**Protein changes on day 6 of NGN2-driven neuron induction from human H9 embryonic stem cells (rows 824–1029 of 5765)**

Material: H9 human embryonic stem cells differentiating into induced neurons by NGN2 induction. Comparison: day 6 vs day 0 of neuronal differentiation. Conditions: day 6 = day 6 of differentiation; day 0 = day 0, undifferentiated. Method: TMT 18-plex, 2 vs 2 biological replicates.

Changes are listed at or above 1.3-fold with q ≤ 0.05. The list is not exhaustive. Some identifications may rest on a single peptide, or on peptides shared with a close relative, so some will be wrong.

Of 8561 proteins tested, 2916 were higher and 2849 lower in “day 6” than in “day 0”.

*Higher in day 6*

| symbol | description | fold |
| --- | --- | --- |
| SLC25A36 | Solute carrier family 25 member 36 | 4.4× |
| SMPD1 | Sphingomyelin phosphodiesterase | 4.4× |
| ARHGAP28 | Rho GTPase-activating protein 28 | 4.3× |
| PHF21B | PHD finger protein 21B | 4.3× |
| RGS10 | Regulator of G-protein signaling 10 | 4.3× |
| ALDH5A1 | Succinate-semialdehyde dehydrogenase, mitochondrial | 4.3× |
| MEA1 | Male-enhanced antigen 1 | 4.3× |
| SLC25A52 | Mitochondrial nicotinamide adenine dinucleotide transporter SLC25A52 | 4.3× |
| HECW2 | E3 ubiquitin-protein ligase HECW2 | 4.3× |
| AHNAK | Neuroblast differentiation-associated protein AHNAK | 4.3× |
| PLGRKT | Plasminogen receptor (KT) | 4.3× |
| PTMS | Parathymosin | 4.3× |
| SYNJ1 | Synaptojanin-1 | 4.3× |
| SEMA4F | Semaphorin-4F | 4.3× |
| CTSB | Cathepsin B | 4.3× |
| GID8 | Glucose-induced degradation protein 8 homolog | 4.2× |
| VPS9D1 | VPS9 domain-containing protein 1 | 4.2× |
| FAM171A2 | Protein FAM171A2 | 4.2× |
| XPA | DNA repair protein complementing XP-A cells | 4.2× |
| MICALL2 | MICAL-like protein 2 | 4.2× |
| DENND2A | DENN domain-containing protein 2A | 4.2× |
| DLC1 | Rho GTPase-activating protein 7 | 4.2× |
| GSTM2 | Glutathione S-transferase Mu 2 | 4.2× |
| INHBE | Inhibin beta E chain | 4.2× |
| BACC1 | BPTF-associated chromatin complex component 1 | 4.2× |
| RAB36 | Ras-related protein Rab-36 | 4.2× |
| CHST8 | Carbohydrate sulfotransferase 8 | 4.2× |
| DPP10 | Inactive dipeptidyl peptidase 10 | 4.2× |
| SMARCD3 | SWI/SNF-related matrix-associated actin-dependent regulator of chromatin subfamily D member 3 | 4.2× |
| MCRIP1 | Mapk-regulated corepressor-interacting protein 1 | 4.2× |
| ANTXR2 | Anthrax toxin receptor 2 | 4.1× |
| AKT1 | RAC-alpha serine/threonine-protein kinase | 4.1× |
| MAP2 | Microtubule-associated protein 2 | 4.1× |
| PCLO | Protein piccolo | 4.1× |
| NPTX2 | Neuronal pentraxin-2 | 4.1× |
| PSD | PH and SEC7 domain-containing protein 1 | 4.1× |
| EFR3B | Protein EFR3 homolog B | 4.1× |
| MSANTD4 | Myb/SANT-like DNA-binding domain-containing protein 4 | 4.1× |
| NEXN | Nexilin | 4.1× |
| MAML3 | Mastermind-like protein 3 | 4.1× |
| ZFPM1 | Zinc finger protein ZFPM1 | 4.1× |
| IFIT5 | Interferon-induced protein with tetratricopeptide repeats 5 | 4.1× |
| FHIT | Bis(5'-adenosyl)-triphosphatase | 4.1× |
| PC | Pyruvate carboxylase, mitochondrial | 4.1× |
| LRRC57 | Leucine-rich repeat-containing protein 57 | 4.1× |
| GRIK2 | Glutamate receptor ionotropic, kainate 2 | 4.1× |
| SPIRE2 | Protein spire homolog 2 | 4.1× |
| DPYSL4 | Dihydropyrimidinase-related protein 4 | 4× |
| ADGRL3 | Adhesion G protein-coupled receptor L3 | 4× |
| MBOAT2 | Membrane-bound glycerophospholipid O-acyltransferase 2 | 4× |
| CCDC167 | Coiled-coil domain-containing protein 167 | 4× |
| CORO1C | Coronin-1C | 4× |
| OCC1 | Overexpressed in colon carcinoma 1 protein | 4× |
| KCNC1 | Voltage-gated potassium channel KCNC1 | 4× |
| IDS | Iduronate 2-sulfatase | 4× |
| PGAP1 | GPI inositol-deacylase | 4× |
| MYOF | Myoferlin | 4× |
| NPR1 | Atrial natriuretic peptide receptor 1 | 4× |
| SCARB2 | Lysosome membrane protein 2 | 4× |
| SDC2 | Syndecan-2 | 4× |
| STXBP5L | Syntaxin-binding protein 5-like | 4× |
| CSMD1 | CUB and sushi domain-containing protein 1 | 4× |
| ASIC1 | Acid-sensing ion channel 1 | 4× |
| SLC12A2 | Solute carrier family 12 member 2 | 4× |
| OXR1 | Oxidation resistance protein 1 | 4× |
| CBX8 | Chromobox protein homolog 8 | 4× |
| TSPAN15 | Tetraspanin-15 | 4× |
| PXDC1 | PX domain-containing protein 1 | 4× |
| SIX2 | Homeobox protein SIX2 | 4× |
| WFIKKN1 | WAP, Kazal, immunoglobulin, Kunitz and NTR domain-containing protein 1 | 4× |
| MAB21L1 | Putative nucleotidyltransferase MAB21L1 | 4× |
| FER | Tyrosine-protein kinase Fer | 4× |
| ARHGEF11 | Rho guanine nucleotide exchange factor 11 | 4× |
| HDAC6 | Protein deacetylase HDAC6 | 3.9× |
| POMT2 | Protein O-mannosyl-transferase 2 | 3.9× |
| ITPRID2 | Protein ITPRID2 | 3.9× |
| SARM1 | NAD(+) hydrolase SARM1 | 3.9× |
| SNX18 | Sorting nexin-18 | 3.9× |
| ENTPD5 | Nucleoside diphosphate phosphatase ENTPD5 | 3.9× |
| CLGN | Calmegin | 3.9× |
| JAKMIP2 | Janus kinase and microtubule-interacting protein 2 | 3.9× |
| DDAH2 | Putative hydrolase DDAH2 | 3.9× |
| ADARB2 | Double-stranded RNA-specific editase B2 | 3.9× |
| CELSR3 | Cadherin EGF LAG seven-pass G-type receptor 3 | 3.9× |
| LDB3 | LIM domain-binding protein 3 | 3.9× |
| AMIGO1 | Amphoterin-induced protein 1 | 3.8× |
| NOVA1 | RNA-binding protein Nova-1 | 3.8× |
| LYRM9 | LYR motif-containing protein 9 | 3.8× |
| LIG4 | DNA ligase 4 | 3.8× |
| USP30 | Ubiquitin carboxyl-terminal hydrolase 30 | 3.8× |
| EEF1AKMT1 | EEF1A lysine methyltransferase 1 | 3.8× |
| SPTBN4 | Spectrin beta chain, non-erythrocytic 4 | 3.8× |
| CACNA2D1 | Voltage-dependent calcium channel subunit alpha-2/delta-1 | 3.8× |
| EVL | Ena/VASP-like protein | 3.8× |
| DDHD2 | Triacylglycerol hydrolase DDHD2 | 3.8× |
| GRM2 | Metabotropic glutamate receptor 2 | 3.8× |
| NLGN2 | Neuroligin-2 | 3.8× |
| SSBP4 | Single-stranded DNA-binding protein 4 | 3.8× |
| RUNDC3A | RUN domain-containing protein 3A | 3.8× |
| CARMIL3 | Capping protein, Arp2/3 and myosin-I linker protein 3 | 3.8× |
| CDH7 | Cadherin-7 | 3.8× |
| PGAM2 | Phosphoglycerate mutase 2 | 3.8× |
| KLHL29 | Kelch-like protein 29 | 3.8× |

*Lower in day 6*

| gene name | protein | fold |
| --- | --- | --- |
| VCL | Vinculin | 3.8× |
| NOL6 | Nucleolar protein 6 | 3.8× |
| SLC6A8 | Sodium- and chloride-dependent creatine transporter 1 | 3.8× |
| CBR1 | Carbonyl reductase [NADPH] 1 | 3.8× |
| APP | Amyloid-beta precursor protein | 3.8× |
| LRRN1 | Leucine-rich repeat neuronal protein 1 | 3.8× |
| ATP1A2 | Sodium/potassium-transporting ATPase subunit alpha-2 | 3.8× |
| NIBAN2 | Protein Niban 2 | 3.8× |
| HMGA1 | High mobility group protein HMG-I/HMG-Y | 3.8× |
| CARMIL1 | F-actin-uncapping protein LRRC16A | 3.8× |
| NMI | N-myc-interactor | 3.8× |
| NOL11 | Nucleolar protein 11 | 3.8× |
| RAB34 | Ras-related protein Rab-34 | 3.8× |
| RIF1 | Telomere-associated protein RIF1 | 3.8× |
| ITPK1 | Inositol-tetrakisphosphate 1-kinase | 3.7× |
| PINX1 | PIN2/TERF1-interacting telomerase inhibitor 1 | 3.7× |
| RGL3 | Ral guanine nucleotide dissociation stimulator-like 3 | 3.7× |
| SERPINE2 | Glia-derived nexin | 3.7× |
| REXO2 | Oligoribonuclease, mitochondrial | 3.7× |
| FAM111A | Serine protease FAM111A | 3.7× |
| BUB1B | Mitotic checkpoint serine/threonine-protein kinase BUB1 beta | 3.7× |
| FSTL1 | Follistatin-related protein 1 | 3.7× |
| MTRR | Methionine synthase reductase | 3.7× |
| RRP7A | Ribosomal RNA-processing protein 7 homolog A | 3.7× |
| ZNF121 | Zinc finger protein 121 | 3.7× |
| SPATS2L | SPATS2-like protein | 3.7× |
| DNTTIP2 | Deoxynucleotidyltransferase terminal-interacting protein 2 | 3.7× |
| NAF1 | H/ACA ribonucleoprotein complex non-core subunit NAF1 | 3.7× |
| TAGLN2 | Transgelin-2 | 3.7× |
| PFKP | ATP-dependent 6-phosphofructokinase, platelet type | 3.7× |
| NUDT5 | ADP-sugar pyrophosphatase | 3.7× |
| MREG | Melanoregulin | 3.7× |
| RTKN | Rhotekin | 3.7× |
| ECT2 | Protein ECT2 | 3.7× |
| OGDHL | 2-oxoglutarate dehydrogenase-like, mitochondrial | 3.6× |
| IVNS1ABP | Influenza virus NS1A-binding protein | 3.6× |
| SLC29A1 | Equilibrative nucleoside transporter 1 | 3.6× |
| BOP1 | Ribosome biogenesis protein BOP1 | 3.6× |
| APLP2 | Amyloid beta precursor like protein 2 | 3.6× |
| MRM1 | rRNA methyltransferase 1, mitochondrial | 3.6× |
| SALL1 | Sal-like protein 1 | 3.6× |
| GPC4 | Glypican-4 | 3.6× |
| KLHL4 | Kelch-like protein 4 | 3.6× |
| PM20D2 | Xaa-Arg dipeptidase | 3.6× |
| MMP16 | Matrix metalloproteinase-16 | 3.6× |
| PTPN13 | Tyrosine-protein phosphatase non-receptor type 13 | 3.6× |
| FGF13 | Fibroblast growth factor 13 | 3.6× |
| HACL1 | 2-hydroxyacyl-CoA lyase 1 | 3.5× |
| POLR1G | DNA-directed RNA polymerase I subunit RPA34 | 3.5× |
| DEPDC1B | DEP domain-containing protein 1B | 3.5× |
| OAT | Ornithine aminotransferase, mitochondrial | 3.5× |
| HMGB1 | High mobility group protein B1 | 3.5× |
| TMEM163 | Transmembrane protein 163 | 3.5× |
| ZNF670 | Zinc finger protein 670 | 3.5× |
| CDK18 | Cyclin-dependent kinase 18 | 3.5× |
| TMEM59L | Transmembrane protein 59-like | 3.5× |
| PITPNC1 | Cytoplasmic phosphatidylinositol transfer protein 1 | 3.5× |
| IGLON5 | IgLON family member 5 | 3.5× |
| TOP2B | DNA topoisomerase 2-beta | 3.5× |
| RAD54L | DNA repair and recombination protein RAD54-like | 3.5× |
| CA2 | Carbonic anhydrase 2 | 3.5× |
| DPYSL3 | Dihydropyrimidinase-related protein 3 | 3.5× |
| ZNF496 | Zinc finger protein 496 | 3.5× |
| PDCD11 | Protein RRP5 homolog | 3.5× |
| BCAR3 | Breast cancer anti-estrogen resistance protein 3 | 3.5× |
| DOCK2 | Dedicator of cytokinesis protein 2 | 3.5× |
| STXBP2 | Syntaxin-binding protein 2 | 3.5× |
| SQLE | Squalene monooxygenase | 3.5× |
| TNS3 | Tensin-3 | 3.5× |
| NOP10 | H/ACA ribonucleoprotein complex subunit 3 | 3.5× |
| ITGB4 | Integrin beta-4 | 3.5× |
| KDM2B | Lysine-specific demethylase 2B | 3.5× |
| FADS2 | Acyl-CoA 6-desaturase | 3.4× |
| HSPB8 | Heat shock protein beta-8 | 3.4× |
| PAK1 | Serine/threonine-protein kinase PAK 1 | 3.4× |
| CAPG | Macrophage-capping protein | 3.4× |
| NOC2L | Nucleolar complex protein 2 homolog | 3.4× |
| CLUH | Clustered mitochondria protein homolog | 3.4× |
| EIF5B | Eukaryotic translation initiation factor 5B | 3.4× |
| FN1 | Fibronectin | 3.4× |
| GPRC5B | G-protein coupled receptor family C group 5 member B | 3.4× |
| PSAT1 | Phosphoserine aminotransferase | 3.4× |
| TXLNG | Gamma-taxilin | 3.4× |
| MCL1 | Induced myeloid leukemia cell differentiation protein Mcl-1 | 3.4× |
| CDON | Cell adhesion molecule-related/down-regulated by oncogenes | 3.4× |
| TPX2 | Targeting protein for Xklp2 | 3.4× |
| PWP1 | Periodic tryptophan protein 1 homolog | 3.4× |
| PRR11 | Proline-rich protein 11 | 3.4× |
| CD200 | OX-2 membrane glycoprotein | 3.4× |
| MIS18A | Protein Mis18-alpha | 3.4× |
| CCDC86 | Coiled-coil domain-containing protein 86 | 3.4× |
| DHCR24 | Delta(24)-sterol reductase | 3.4× |
| ARMCX1 | Armadillo repeat-containing X-linked protein 1 | 3.4× |
| UTP4 | U3 small nucleolar RNA-associated protein 4 homolog | 3.4× |
| CYTH2 | Cytohesin-2 | 3.4× |
| CHAF1A | Chromatin assembly factor 1 subunit A | 3.4× |
| PRKAR1B | cAMP-dependent protein kinase type I-beta regulatory subunit | 3.4× |
| ARG2 | Arginase-2, mitochondrial | 3.3× |
| SPOUT1 | 28S rRNA (uridine-N(3))-methyltransferase | 3.3× |
| PXN | Paxillin | 3.3× |
| DTNA | Dystrobrevin alpha | 3.3× |
| CA14 | Carbonic anhydrase 14 | 3.3× |
| TLK1 | Serine/threonine-protein kinase tousled-like 1 | 3.3× |